Title: TG 18:3_33:1

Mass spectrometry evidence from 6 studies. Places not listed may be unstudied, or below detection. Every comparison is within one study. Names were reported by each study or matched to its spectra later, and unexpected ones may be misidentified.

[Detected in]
blood plasma (Homo sapiens) [3 studies]
blood serum (Homo sapiens) [1 study]
umbilical cord blood plasma (Homo sapiens) [1 study]
liver (Mus musculus) [1 study]